## Arabidopsis thaliana XYLA – Xylose isomerase

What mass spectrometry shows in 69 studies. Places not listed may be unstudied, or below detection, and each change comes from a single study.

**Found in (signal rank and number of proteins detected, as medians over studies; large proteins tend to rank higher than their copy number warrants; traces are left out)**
* mature pollen  no. 160 of 3700 (1 study)
* seed  no. 160 of 1400 (3 studies, 100 to 220)
* embryo  no. 200 of 1900 (1 study)
* leaf epidermis  no. 330 of 3700 (1 study)
* leaf epidermis (Arabidopsis thaliana with Fusarium graminearum)  no. 360 of 3600 (1 study)
* whole plant  no. 510 of 4600 (5 studies, 340 to 1700)
* dry seed  no. 440 of 2800 (1 study)
* seedling  no. 520 of 4000 (19 studies, middle half 390 to 920)
* seedling (Arabidopsis thaliana with Actinacidiphila bryophytorum)  no. 490 of 2400 (1 study)
* seedling (Arabidopsis thaliana with Actinacidiphila cocklensis)  no. 490 of 2400 (1 study)
* leaf trichomes  no. 350 of 940 (1 study)
* shoot  no. 830 of 4400 (5 studies, 520 to 2400)
* root  no. 1100 of 5700 (6 studies, 190 to 2000)
* cell suspension culture  no. 1100 of 4800 (1 study)
* leaf  no. 820 of 2600 (14 studies, middle half 680 to 970)
* rosette  no. 1300 of 3800 (3 studies, 860 to 1300)
* cultured cells  no. 1900 of 3500 (3 studies, 1400 to 2000)

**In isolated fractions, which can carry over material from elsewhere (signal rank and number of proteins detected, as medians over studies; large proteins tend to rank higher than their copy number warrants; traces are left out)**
* seed, monosomes  no. 310 of 6300 (1 study)
* seed, polysomes  no. 300 of 5300 (1 study)
* inflorescence, nuclei-enriched extract  no. 250 of 3200 (1 study)
* hypocotyl, cytosol  no. 240 of 2900 (1 study)
* leaf, ammonium sulfate fraction  no. 240 of 1300 (1 study)
* pollen, mitochondria  no. 230 of 880 (1 study)
* leaf, membranes  no. 340 of 1500 (1 study)
* cell suspension culture, soluble fraction  no. 1700 of 6000 (1 study)

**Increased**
* Arabidopsis thaliana suspension cell cultures | phosphate vs phosphite | 1.5× (n=4)
* leaves of Arabidopsis thaliana plants | hypk-3 mutant vs wild type | 1.6× (n=3)
* leaves of Arabidopsis thaliana | amiNAA10 knockdown vs wild type | 2× (n=3)
* leaves of 28-day-old Arabidopsis thaliana plants | pNHP1 line vs wild type | 1.6× (n=3)
* leaves of 28-day-old Arabidopsis thaliana plants | pNHP2 line vs wild type | 1.5× (n=3)
* roots of 11-day-old Arabidopsis thaliana seedlings | 10 mM KNO3 vs 1 mM KNO3, in Col-0 wild type | 1.9× (n=4)
* roots of 11-day-old Arabidopsis thaliana seedlings | 10 mM KNO3 vs 1 mM KNO3, in nlp7 mutant | 1.6× (n=4)
* roots of 11-day-old Arabidopsis thaliana seedlings | 10 mM KNO3 vs 1 mM KNO3, in anac mutant | 1.6× (n=3)
* seeds of Arabidopsis thaliana accession Cvi-0 vs seeds of Arabidopsis thaliana accession Col-0 | Cvi-0 vs Col-0, imbibed seeds, monosomal fraction | 2.7× (n=3)
* whole Arabidopsis thaliana plants | var1-1 mutant vs wild type, under cold stress at 12 °C | 2.6× (n=3)
* Arabidopsis thaliana Col-0 plants | carbon starvation vs control with carbon | 4.9× (n=4)
* Arabidopsis thaliana plants | carbon starvation vs control with carbon, in atg5 knockout | 4.9× (n=4)
* Arabidopsis thaliana plants | carbon starvation vs control with carbon, in atg7 knockout | 5.4× (n=4)
* Arabidopsis thaliana plants | carbon starvation vs control with carbon, in atg8 nine-gene mutant | 5.4× (n=4)

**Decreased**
* leaves of hydroponically grown Arabidopsis thaliana plants carrying dexamethasone-inducible Agrobacterium ipt (DEX:IPT) | cold (5 °C, 7 days) at low light vs 20 °C at standard light, both with dexamethasone | 8.1×
* leaves of hydroponically grown Arabidopsis thaliana plants carrying dexamethasone-inducible Agrobacterium ipt (DEX:IPT) | cold (5 °C, 7 days) in the dark vs 20 °C at standard light, both with dexamethasone | 1.8×
* seeds of Arabidopsis thaliana Col-0 | 48 h vs 26 h after imbibition | 1.8× (n=3)
* seeds of Arabidopsis thaliana Col-0 | 72 h vs 48 h after imbibition | 1.8× (n=3)
* whole seedlings of Arabidopsis thaliana Col-0 grown 3 days in the dark | 96 h white light vs 0 h (etiolated) | 1.7× (n=3)
* 12-day-old Arabidopsis thaliana seedlings | snap33-1 mutant vs wild type | 1.8× (n=3)
* Arabidopsis thaliana Col-0 plants | nitrogen starvation vs control with nitrogen | 2.5× (n=4)
* Arabidopsis thaliana plants | nitrogen starvation vs control with nitrogen, in atg5 knockout | 1.9× (n=4)
* Arabidopsis thaliana plants | nitrogen starvation vs control with nitrogen, in atg7 knockout | 2.1× (n=4)
* Arabidopsis thaliana plants | nitrogen starvation vs control with nitrogen, in atg8 nine-gene mutant | 2.3× (n=4)

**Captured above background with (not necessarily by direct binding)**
* streptavidin pull-downs from Arabidopsis thaliana seedlings expressing RGA-TurboID vs streptavidin pull-downs from Arabidopsis thaliana seedlings expressing GFP-TurboID | RGA-TurboID pull-down vs GFP-TurboID control | quantified only in RGA-TurboID (n=3)